Proteins of the mouse hippocampus pooled from young, aged and aged-microbiota recipient mice (rows 1–277 of 4993)

Whole hippocampi were taken from young mice, naturally aged mice, and young mice that had received fecal microbiota from aged donors. The study asked whether an aged gut microbiota can transfer age-like changes to the brain. Tissue was ground in liquid nitrogen, lysed in urea buffer, digested with trypsin and measured by label-free data-independent acquisition. This page ranks proteins by abundance with all three groups combined.

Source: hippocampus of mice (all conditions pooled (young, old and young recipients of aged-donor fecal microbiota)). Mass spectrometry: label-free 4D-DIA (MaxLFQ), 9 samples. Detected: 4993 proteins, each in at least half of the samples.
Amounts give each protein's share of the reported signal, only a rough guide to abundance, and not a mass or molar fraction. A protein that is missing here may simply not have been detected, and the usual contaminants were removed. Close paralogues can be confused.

| Gene | Protein | Share (%) |
| --- | --- | --- |
| Actb/Actg1 | Actin, cytoplasmic 1 | 4 |
| Gapdh | Glyceraldehyde-3-phosphate dehydrogenase | 3.2 |
| Mbp | Myelin basic protein | 2.9 |
| Atp1a3 | Sodium/potassium-transporting ATPase subunit alpha-3 | 2.8 |
| Plp1 | Myelin proteolipid protein | 2.2 |
| Tubb2b | Tubulin beta-2B chain | 2 |
| Tuba1b/Tuba1a | Tubulin alpha-1B chain | 1.2 |
| Gnao1 | Guanine nucleotide-binding protein G(o) subunit alpha | 1.2 |
| Pkm | Pyruvate kinase PKM | 1.1 |
| Ckb | Creatine kinase B-type | 1.1 |
| Hspa5 | Endoplasmic reticulum chaperone BiP | 0.86 |
| Camk2a | Calcium/calmodulin-dependent protein kinase type II subunit alpha | 0.82 |
| Tuba4a | Tubulin alpha-4A chain | 0.77 |
| Aldoa | Fructose-bisphosphate aldolase A | 0.77 |
| Syp | Synaptophysin | 0.75 |
| Ywhaz | 14-3-3 protein zeta/delta | 0.7 |
| Atp5f1a | ATP synthase F(1) complex subunit alpha, mitochondrial | 0.7 |
| Ubb/Ubc/Rps27a/… | Polyubiquitin-B | 0.7 |
| Mdh1 | Malate dehydrogenase, cytoplasmic | 0.67 |
| Actbl2 | Beta-actin-like protein 2 | 0.66 |
| Tubb4a | Tubulin beta-4A chain | 0.66 |
| Basp1 | Brain acid soluble protein 1 | 0.64 |
| Atp5f1b | ATP synthase F(1) complex catalytic subunit beta, mitochondrial | 0.59 |
| Gpm6a | Neuronal membrane glycoprotein M6-a | 0.59 |
| Calm1/Calm2/Calm3 | Calmodulin-1 | 0.54 |
| Ppp3ca | Protein phosphatase 3 catalytic subunit alpha | 0.53 |
| Ldha | L-lactate dehydrogenase A chain | 0.53 |
| Glul | Glutamine synthetase | 0.51 |
| Dnm1 | Dynamin-1 | 0.5 |
| Ppia | Peptidyl-prolyl cis-trans isomerase A | 0.49 |
| Hspa8 | Heat shock cognate 71 kDa protein | 0.49 |
| Syn1 | Synapsin-1 | 0.48 |
| Hsp90ab1 | Heat shock protein HSP 90-beta | 0.48 |
| Atp1b1 | Sodium/potassium-transporting ATPase subunit beta-1 | 0.47 |
| Gnb2 | Guanine nucleotide-binding protein G(I)/G(S)/G(T) subunit beta-2 | 0.45 |
| Dpysl2 | Dihydropyrimidinase-related protein 2 | 0.44 |
| Arf5 | ADP-ribosylation factor 5 | 0.44 |
| Snap25 | Synaptosomal-associated protein 25 | 0.4 |
| Cnp | 2',3'-cyclic-nucleotide 3'-phosphodiesterase | 0.39 |
| Atp1a1 | Sodium/potassium-transporting ATPase subunit alpha-1 | 0.38 |
| Fkbp1a | Peptidyl-prolyl cis-trans isomerase FKBP1A | 0.35 |
| Mog | Myelin-oligodendrocyte glycoprotein | 0.35 |
| Nsf | Vesicle-fusing ATPase | 0.35 |
| Idh3a | Isocitrate dehydrogenase [NAD] subunit alpha, mitochondrial | 0.35 |
| Syn2 | Synapsin-2 | 0.34 |
| Rab3c | Ras-related protein Rab-3C | 0.34 |
| Eno1 | Alpha-enolase | 0.33 |
| Ywhae | 14-3-3 protein epsilon | 0.32 |
| Eno2 | Gamma-enolase | 0.31 |
| Slc25a4 | ADP/ATP translocase 1 | 0.3 |
| Aco2 | Aconitate hydratase, mitochondrial | 0.29 |
| Vsnl1 | Visinin-like protein 1 | 0.28 |
| Prdx6 | Peroxiredoxin-6 | 0.28 |
| Hk1 | Hexokinase-1 | 0.28 |
| Pebp1 | Phosphatidylethanolamine-binding protein 1 | 0.27 |
| Nefm | Neurofilament medium polypeptide | 0.26 |
| Gnb1 | Guanine nucleotide-binding protein G(I)/G(S)/G(T) subunit beta-1 | 0.26 |
| Rab8b | Ras-related protein Rab-8B | 0.26 |
| Tpi1 | Triosephosphate isomerase | 0.24 |
| Camk2b | Calcium/calmodulin-dependent protein kinase type II subunit beta | 0.24 |
| Syt1 | Synaptotagmin-1 | 0.23 |
| Vdac1 | Non-selective voltage-gated ion channel VDAC1 | 0.23 |
| Nme1 | Nucleoside diphosphate kinase A | 0.23 |
| Atp5pd | ATP synthase peripheral stalk subunit d, mitochondrial | 0.23 |
| Cltc | Clathrin heavy chain 1 | 0.23 |
| Mdh2 | Malate dehydrogenase, mitochondrial | 0.23 |
| Thy1 | Thy-1 membrane glycoprotein | 0.23 |
| Stxbp1 | Syntaxin-binding protein 1 | 0.22 |
| Syngr3 | Synaptogyrin-3 | 0.22 |
| Tubb5 | Tubulin beta-5 chain | 0.22 |
| Pgam1 | Phosphoglycerate mutase 1 | 0.22 |
| Rac1 | Ras-related C3 botulinum toxin substrate 1 | 0.21 |
| Atp6v1a | V-type proton ATPase catalytic subunit A | 0.21 |
| Ap1b1 | AP-1 complex subunit beta-1 | 0.21 |
| Hint1 | Adenosine 5'-monophosphoramidase HINT1 | 0.2 |
| Ywhah | 14-3-3 protein eta | 0.2 |
| Cox6b1 | Cytochrome c oxidase subunit 6B1 | 0.2 |
| Atp6v1b2 | V-type proton ATPase subunit B, brain isoform | 0.2 |
| Sptbn1 | Spectrin beta chain, non-erythrocytic 1 | 0.2 |
| Slc25a5 | ADP/ATP translocase 2 | 0.2 |
| Hpca | Neuron-specific calcium-binding protein hippocalcin | 0.2 |
| Cox7a2 | Cytochrome c oxidase subunit 7A2, mitochondrial | 0.2 |
| Pfn1 | Profilin-1 | 0.19 |
| Ppp3r1 | Calcineurin subunit B type 1 | 0.19 |
| Hnrnpa2b1 | Heterogeneous nuclear ribonucleoproteins A2/B1 | 0.19 |
| Ywhag | 14-3-3 protein gamma | 0.19 |
| Pgk1 | Phosphoglycerate kinase 1 | 0.18 |
| Sptan1 | Spectrin alpha chain, non-erythrocytic 1 | 0.18 |
| Uchl1 | Ubiquitin carboxyl-terminal hydrolase isozyme L1 | 0.18 |
| Cfl1 | Cofilin-1 | 0.18 |
| Hba | Hemoglobin subunit alpha | 0.18 |
| Wdr1 | WD repeat-containing protein 1 | 0.17 |
| H2bc7/H2bc14/H2bc3/… | Histone H2B type 1-F/J/L | 0.17 |
| Omg | Oligodendrocyte-myelin glycoprotein | 0.16 |
| Tubb3 | Tubulin beta-3 chain | 0.16 |
| Ywhab | 14-3-3 protein beta/alpha | 0.16 |
| Gstm1 | Glutathione S-transferase Mu 1 | 0.16 |
| Atp6v0a1 | V-type proton ATPase 116 kDa subunit a 1 | 0.16 |
| Septin5 | Septin-5 | 0.16 |
| Alb | Albumin | 0.15 |
| Hnrnpa3 | Heterogeneous nuclear ribonucleoprotein A3 | 0.15 |
| Slc1a2 | Excitatory amino acid transporter 2 | 0.15 |
| Pdha1 | Pyruvate dehydrogenase E1 component subunit alpha, somatic form, mitochondrial | 0.15 |
| Atp6v0d1 | V-type proton ATPase subunit d 1 | 0.15 |
| Slc17a7 | Vesicular glutamate transporter 1 | 0.15 |
| Nefl | Neurofilament light polypeptide | 0.14 |
| Hspa2 | Heat shock-related 70 kDa protein 2 | 0.14 |
| Ywhaq | 14-3-3 protein theta | 0.14 |
| Hsp90aa1 | Heat shock protein HSP 90-alpha | 0.14 |
| Snca | Alpha-synuclein | 0.14 |
| Slc25a3 | Solute carrier family 25 member 3 | 0.14 |
| Got1 | Aspartate aminotransferase, cytoplasmic | 0.14 |
| Atp2b1 | Plasma membrane calcium-transporting ATPase 1 | 0.14 |
| Tpm1 | Tropomyosin alpha-1 chain | 0.14 |
| Pdhb | Pyruvate dehydrogenase E1 component subunit beta, mitochondrial | 0.14 |
| Atp5f1c | ATP synthase F(1) complex subunit gamma, mitochondrial | 0.13 |
| Camkv | CaM kinase-like vesicle-associated protein | 0.13 |
| Crmp1 | Dihydropyrimidinase-related protein 1 | 0.13 |
| Cadm2 | Cell adhesion molecule 2 | 0.13 |
| Map1b | Microtubule-associated protein 1B | 0.13 |
| Gpi | Glucose-6-phosphate isomerase | 0.13 |
| Prdx1 | Peroxiredoxin-1 | 0.13 |
| Ldhb | L-lactate dehydrogenase B chain | 0.13 |
| Uqcrb | Cytochrome b-c1 complex subunit 7 | 0.13 |
| Uqcrc1 | Cytochrome b-c1 complex subunit 1, mitochondrial | 0.13 |
| Cox5b | Cytochrome c oxidase subunit 5B, mitochondrial | 0.13 |
| Tspan2 | Tetraspanin-2 | 0.13 |
| H4c1 | Histone H4 | 0.13 |
| Pacsin1 | Protein kinase C and casein kinase substrate in neurons protein 1 | 0.13 |
| Sh3gl2 | Endophilin-A1 | 0.13 |
| Ncam1 | Neural cell adhesion molecule 1 | 0.12 |
| Aldoc | Fructose-bisphosphate aldolase C | 0.12 |
| Arhgdia | Rho GDP-dissociation inhibitor 1 | 0.12 |
| Hspa12a | Heat shock 70 kDa protein 12A | 0.12 |
| Sucla2 | Succinate--CoA ligase [ADP-forming] subunit beta, mitochondrial | 0.12 |
| Stx1b | Syntaxin-1B | 0.12 |
| Rab12 | Ras-related protein Rab-12 | 0.12 |
| Slc25a18 | Mitochondrial glutamate carrier 2 | 0.12 |
| Abat | 4-aminobutyrate aminotransferase, mitochondrial | 0.12 |
| Atp1a2 | Sodium/potassium-transporting ATPase subunit alpha-2 | 0.12 |
| Phyhipl | Phytanoyl-CoA hydroxylase-interacting protein-like | 0.12 |
| Map2 | Microtubule-associated protein 2 | 0.11 |
| Ndufa4 | Cytochrome c oxidase subunit NDUFA4 | 0.11 |
| Acot7 | Cytosolic acyl coenzyme A thioester hydrolase | 0.11 |
| Tpm3 | Tropomyosin alpha-3 chain | 0.11 |
| Vdac2 | Non-selective voltage-gated ion channel VDAC2 | 0.11 |
| Gfap | Glial fibrillary acidic protein | 0.11 |
| Arpc4 | Actin-related protein 2/3 complex subunit 4 | 0.11 |
| Cs | Citrate synthase, mitochondrial | 0.11 |
| Napb | Beta-soluble NSF attachment protein | 0.11 |
| Mapt | Microtubule-associated protein tau | 0.11 |
| Ube2v2 | Ubiquitin-conjugating enzyme E2 variant 2 | 0.11 |
| Pygb | Glycogen phosphorylase, brain form | 0.11 |
| Crym | Ketimine reductase mu-crystallin | 0.11 |
| Atp5pf | ATP synthase peripheral stalk subunit F6, mitochondrial | 0.1 |
| Ckmt1 | Creatine kinase U-type, mitochondrial | 0.1 |
| Ppp2ca | Serine/threonine-protein phosphatase 2A catalytic subunit alpha isoform | 0.1 |
| Atp5me | ATP synthase F(0) complex subunit e, mitochondrial | 0.1 |
| Cars1 | Cysteine--tRNA ligase, cytoplasmic | 0.1 |
| Ndrg2 | Protein NDRG2 | 0.1 |
| Txn | Thioredoxin | 0.1 |
| Ntm | Neurotrimin | 0.1 |
| Ndufv1 | NADH dehydrogenase [ubiquinone] flavoprotein 1, mitochondrial | 0.099 |
| Ak1 | Adenylate kinase isoenzyme 1 | 0.099 |
| Hspd1 | 60 kDa heat shock protein, mitochondrial | 0.099 |
| Atp5po | ATP synthase peripheral stalk subunit OSCP, mitochondrial | 0.098 |
| Dlst | Dihydrolipoyllysine-residue succinyltransferase component of 2-oxoglutarate dehydrogenase complex, mitochondrial | 0.096 |
| Got2 | Aspartate aminotransferase, mitochondrial | 0.096 |
| Sh3bgrl3 | SH3 domain-binding glutamic acid-rich-like protein 3 | 0.095 |
| Ppp2r1a | Serine/threonine-protein phosphatase 2A 65 kDa regulatory subunit A alpha isoform | 0.093 |
| Eef1a1 | Elongation factor 1-alpha 1 | 0.093 |
| Ran | GTP-binding nuclear protein Ran | 0.092 |
| Prdx4 | Peroxiredoxin-4 | 0.092 |
| Vcp | Transitional endoplasmic reticulum ATPase | 0.091 |
| Ogdh | 2-oxoglutarate dehydrogenase complex component E1 | 0.09 |
| Bcan | Brevican core protein | 0.089 |
| Elob | Elongin-B | 0.086 |
| Map1a | Microtubule-associated protein 1A | 0.086 |
| Atp6v1e1 | V-type proton ATPase subunit E 1 | 0.085 |
| Ap2a1 | AP-2 complex subunit alpha-1 | 0.085 |
| Ndufa13 | NADH dehydrogenase [ubiquinone] 1 alpha subcomplex subunit 13 | 0.085 |
| Fh | Fumarate hydratase, mitochondrial | 0.084 |
| Sirpa | Tyrosine-protein phosphatase non-receptor type substrate 1 | 0.083 |
| Uqcrc2 | Cytochrome b-c1 complex subunit 2, mitochondrial | 0.082 |
| Oxr1 | Oxidation resistance protein 1 | 0.082 |
| Cltb | Clathrin light chain B | 0.082 |
| Scn2a | Sodium channel protein type 2 subunit alpha | 0.081 |
| Actr3 | Actin-related protein 3 | 0.081 |
| Rtn3 | Reticulon-3 | 0.081 |
| Pdxp | Chronophin | 0.08 |
| Rhob | Rho-related GTP-binding protein RhoB | 0.079 |
| Rhoa | Transforming protein RhoA | 0.079 |
| Ncdn | Neurochondrin | 0.079 |
| Ptprz1 | Receptor-type tyrosine-protein phosphatase zeta | 0.079 |
| Gna11 | Guanine nucleotide-binding protein subunit alpha-11 | 0.079 |
| Spon1 | Spondin-1 | 0.079 |
| Vdac3 | Non-selective voltage-gated ion channel VDAC3 | 0.078 |
| Ptms | Parathymosin | 0.078 |
| Ndufs2 | NADH dehydrogenase [ubiquinone] iron-sulfur protein 2, mitochondrial | 0.077 |
| Calr | Calreticulin | 0.077 |
| Add2 | Beta-adducin | 0.077 |
| Sod1 | Superoxide dismutase [Cu-Zn] | 0.076 |
| Map6 | Microtubule-associated protein 6 | 0.076 |
| Dld | Dihydrolipoyl dehydrogenase, mitochondrial | 0.075 |
| Glud1 | Glutamate dehydrogenase 1, mitochondrial | 0.075 |
| Gstm5 | Glutathione S-transferase Mu 5 | 0.075 |
| Actr2 | Actin-related protein 2 | 0.075 |
| Slc6a11 | Sodium- and chloride-dependent GABA transporter 3 | 0.074 |
| Iqgap2 | Ras GTPase-activating-like protein IQGAP2 | 0.074 |
| Ina | Alpha-internexin | 0.074 |
| Syngr1 | Synaptogyrin-1 | 0.073 |
| Gdi1 | Rab GDP dissociation inhibitor alpha | 0.073 |
| Capza2 | F-actin-capping protein subunit alpha-2 | 0.073 |
| Dlg4 | Disks large homolog 4 | 0.072 |
| Arpc5 | Actin-related protein 2/3 complex subunit 5 | 0.072 |
| Pfkl | ATP-dependent 6-phosphofructokinase, liver type | 0.071 |
| Auh | Methylglutaconyl-CoA hydratase, mitochondrial | 0.071 |
| Add1 | Alpha-adducin | 0.071 |
| Hspa9 | Stress-70 protein, mitochondrial | 0.07 |
| Rab11b | Ras-related protein Rab-11B | 0.07 |
| Phyhip | Phytanoyl-CoA hydroxylase-interacting protein | 0.07 |
| Slc12a5 | Solute carrier family 12 member 5 | 0.068 |
| Sdha | Succinate dehydrogenase [ubiquinone] flavoprotein subunit, mitochondrial | 0.068 |
| Fscn1 | Fascin | 0.068 |
| Ndufa10 | NADH dehydrogenase [ubiquinone] 1 alpha subcomplex subunit 10, mitochondrial | 0.067 |
| Rap1a/Rap1b | Ras-related protein Rap-1A | 0.067 |
| Prdx5 | Peroxiredoxin-5, mitochondrial | 0.067 |
| Slc25a22 | Mitochondrial glutamate carrier 1 | 0.066 |
| Sv2a | Synaptic vesicle glycoprotein 2A | 0.066 |
| Hsp90b1 | Endoplasmin | 0.066 |
| Ap2a2 | AP-2 complex subunit alpha-2 | 0.066 |
| Nudt3 | Diphosphoinositol polyphosphate phosphohydrolase 1 | 0.066 |
| Rab5c | Ras-related protein Rab-5C | 0.066 |
| Hspa4 | Heat shock 70 kDa protein 4 | 0.065 |
| Cntn1 | Contactin-1 | 0.065 |
| Psma1 | Proteasome subunit alpha type-1 | 0.064 |
| Atp5pb | ATP synthase peripheral stalk subunit b, mitochondrial | 0.064 |
| Cnksr2 | Connector enhancer of kinase suppressor of ras 2 | 0.064 |
| Septin4 | Septin-4 | 0.064 |
| Anxa5 | Annexin A5 | 0.062 |
| Arpc1a | Actin-related protein 2/3 complex subunit 1A | 0.062 |
| Ap2m1 | AP-2 complex subunit mu | 0.062 |
| Grik2 | Glutamate receptor ionotropic, kainate 2 | 0.062 |
| Ndufs3 | NADH dehydrogenase [ubiquinone] iron-sulfur protein 3, mitochondrial | 0.062 |
| Rab35 | Ras-related protein Rab-35 | 0.062 |
| Etfb | Electron transfer flavoprotein subunit beta | 0.061 |
| Rab7a | Ras-related protein Rab-7a | 0.061 |
| Arpc2 | Actin-related protein 2/3 complex subunit 2 | 0.061 |
| Ndufa7 | NADH dehydrogenase [ubiquinone] 1 alpha subcomplex subunit 7 | 0.06 |
| Fabp5 | Fatty acid-binding protein 5 | 0.059 |
| Tufm | Elongation factor Tu, mitochondrial | 0.059 |
| Capzb | F-actin-capping protein subunit beta | 0.059 |
| Hnrnpk | Heterogeneous nuclear ribonucleoprotein K | 0.058 |
| Cap1 | Adenylyl cyclase-associated protein 1 | 0.058 |
| Prrt2 | Proline-rich transmembrane protein 2 | 0.058 |
| Dync1h1 | Cytoplasmic dynein 1 heavy chain 1 | 0.058 |
| Echs1 | Enoyl-CoA hydratase, mitochondrial | 0.057 |
| Pgp | Glycerol-3-phosphate phosphatase | 0.057 |
| Gnai2 | Guanine nucleotide-binding protein G(i) subunit alpha-2 | 0.057 |
| Ndufs1 | NADH-ubiquinone oxidoreductase 75 kDa subunit, mitochondrial | 0.057 |
| Nrcam | Neuronal cell adhesion molecule | 0.057 |
| Atp6v1c1 | V-type proton ATPase subunit C 1 | 0.056 |
| Vcan | Versican core protein | 0.056 |
| Gsto1 | Glutathione S-transferase omega-1 | 0.056 |
| Gpd2 | Glycerol-3-phosphate dehydrogenase, mitochondrial | 0.056 |
| Cct6a | T-complex protein 1 subunit zeta | 0.056 |
| Amph | Amphiphysin | 0.055 |
| Otub1 | Ubiquitin thioesterase OTUB1 | 0.054 |
| Tnr | Tenascin-R | 0.054 |
| Ppp1ca | Serine/threonine-protein phosphatase PP1-alpha catalytic subunit | 0.054 |
| Suclg1 | Succinate--CoA ligase [ADP/GDP-forming] subunit alpha, mitochondrial | 0.054 |
| Coro1a | Coronin-1A | 0.054 |
| Cadps | Calcium-dependent secretion activator 1 | 0.054 |
| Rab6a | Ras-related protein Rab-6A | 0.054 |
| Fmnl1 | Formin-like protein 1 | 0.054 |
| Mif | Macrophage migration inhibitory factor | 0.054 |
| Prrt1 | Proline-rich transmembrane protein 1 | 0.054 |

Myelin proteins from oligodendrocytes (Mbp, Plp1, Mog, Cnp) rank near the top alongside presynaptic and neuronal proteins such as synaptophysin, synapsins, SNAP-25, CaMKII alpha and the neuron-specific Na+/K+-ATPase alpha-3 subunit. This mix reflects the white-matter tracts and dense synaptic neuropil of the hippocampus.